Proteome of whole human ejaculate from healthy fertile men (rows 1–298 of 1788)

Whole ejaculate from healthy, normozoospermic fertile men was solubilized without separating sperm from seminal fluid, then analysed by label-free shotgun proteomics. Ejaculate combines spermatozoa with secretions of the epididymis, seminal vesicles, prostate and bulbourethral glands. Spectral counting (NSAF) gives an approximate molar abundance for each protein.

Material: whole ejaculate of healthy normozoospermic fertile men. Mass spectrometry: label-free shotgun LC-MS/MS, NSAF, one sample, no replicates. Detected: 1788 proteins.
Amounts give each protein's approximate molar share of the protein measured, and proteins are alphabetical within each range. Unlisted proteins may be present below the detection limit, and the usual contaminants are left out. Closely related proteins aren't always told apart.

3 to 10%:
ACP3; SEMG1.

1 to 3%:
AZGP1; CLU; CST3; CST4; MSMB; SEMG2.

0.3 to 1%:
A0A024R6I7 (Alpha-1-antitrypsin (A0A024R6I7_HUMAN)); A0A0A0MTN3 (Glutathione S-transferase (A0A0A0MTN3_HUMAN)); ACTB; B2M; CAMP; CKB; CPE; CRISP1; GAPDH; GSTM3; H2BC1; H4C1; IGKC; KLK2; LTF; MIF; NPC2; PAEP; PARK7; PATE1; PEBP4; PGC; PPIA; PRDX6.
SERPINA1; SERPINA5; SLPI; SORD; SPINT3; TGM4; TIMP1; TUBB4B.

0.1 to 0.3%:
A0A087WT12 (Glutathione peroxidase (A0A087WT12_HUMAN)); A0A0G2JN42 (Mucin-6 (A0A0G2JN42_HUMAN)); A0A0G2JNJ8 (Mucin-6 (A0A0G2JNJ8_HUMAN)); ACR; ACRBP; ACTG1; AKAP4; AKR1A1; AKR1B1; ANPEP; ANXA1; ANXA3; APCS; ARF6; ASRGL1; ATP5F1B; BANF2; BLVRB.
C9JIZ6 (Prosaposin (C9JIZ6_HUMAN)); CALM1; CAPZB; CD59; CDC42; CFL1; CLIC1; CNDP2; CRISP2; CRISP3; CST1; CST2; CUTA; CYB5R2; CYCS; DCXR; DDAH1; DEFB129.
DYNLL1; DYNLL2; E9PK76 (Amyloid beta precursor-like protein 2 (E9PK76_HUMAN)); ECM1; EDDM3B; EEF1G; ENO1; FN1; GAPDHS; GDI2; GLA; GLIPR2; GLO1; GNB2; GPD1L; GPX4; GSTP1; GSTT1.
H0YAM0 (Carboxypeptidase E (Fragment) (H0YAM0_HUMAN)); H2AC1; H2AC20; H2AJ; H2AX; H2BC12; H2BC26; H2BC3; HBA1; HBB; HINT1; HPRT1; HSP90AA1; HSP90AB1; HSPA2; IDH1; IGHG2; IMPA1.
K7EIX4 (Metalloproteinase inhibitor 2 (K7EIX4_HUMAN)); KLK11; LCN2; LCP1; LDHA; LDHB; LDHC; LGALS3; LGALS3BP; LGMN; LPL; M0R042 (Tubulin beta chain (Fragment) (M0R042_HUMAN)); MDH1; MDH2; MMP2; MT-CO2; MTCH2; NDRG1.
NME1; NME2; NUCB2; ORM1; PCBD1; PDCD6; PDIA3; PEBP1; PFN1; PFN3; PGAM1; PGAM2; PGD; PGK1; PGK2; PI15; PLA2G2A; PNP.
PPIAL4F; PPIAL4H; PRDX1; PRDX2; PRDX5; PRKAR2A; PRSS8; PSAP; PSMA3; PSMA5; PSMA6; PSMB1; PSMB2; PSMB3; PSMB4; PSMB5; PTGDS; QSOX1.
RAB11A; RAB1B; RAB27A; RAB27B; RAB2A; RAB3B; RAB3D; RAC1; RAN; RAP1A; REG3G; RHOC; RNASE4; ROPN1; ROPN1B; S100A11; S100A8; S100A9.
SCCPDH; SERPINA3; SIL1; SOD1; SOD3; SPACA3; SPANXA1; SPANXB1; SPINK2; SPON2; TEX101; TF; TFF3; TIMP2; TIMP3; TMEM89; TPI1; TTR.
TUBA4A; TUBA4B; TUBB8; TXN; VDAC3; VWA1; YWHAE; ZPBP.

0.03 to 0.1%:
ADH5; AGR2; AHCY; AK1; AKAP3; ALDH1A1; APRT; ATP5F1A; B4GALT1; B4GAT1; CA2; CA4; CAB39L; CAP1; CBR1.
CCT2; CCT8; CD38; CELA2B; CFAP20; CRYAB; CST6; DECR1; DPCD; EDDM3A; EEF1A2; ELOB; ENO3; FSTL1; FUCA1.
GOT1; GPI; H2AB2; H3-7; H7C4C6 (CRAL-TRIO domain-containing protein (Fragment) (H7C4C6_HUMAN)); HEBP2; HEXB; HSP90AA2P; HSP90AB3P; HSPA1B; HSPA1L; HSPA8; IGFBP2; IGFBP4; IGKV2D-28.
ITM2B; LIPA; M0QZ54 (Syntaxin-binding protein 2 (Fragment) (M0QZ54_HUMAN)); MME; MPI; NANS; NME2P1; NME3; NMES1; NUTF2; ORM2; PATE2; PPP1CB; PPP1R7; PRDX4.
PRM2; PSMA1; PSMA7; PSME1; RAB11B; RAB14; RAB2B; RAB7A; RHOA; RNASET2; RNH1; RUVBL1; RUVBL2; SCPEP1; SEC14L2.
SELENBP1; SERPINA4; SFN; SMS; SPACA1; SPACA9; SSBP1; TMCO2; TXNDC17; UGP2; WFDC2; YWHAG; YWHAQ.

Secretions of the accessory glands rank highest: prostatic acid phosphatase and beta-microseminoprotein from the prostate, and the semenogelins from the seminal vesicles; prostatic kallikrein-2 and transglutaminase-4 are also abundant. Epididymal proteins such as CRISP1 and NPC2 appear alongside sperm-specific proteins including AKAP4 and testis-specific GAPDHS. Hemoglobin beta points to a small blood contribution, which is common in semen.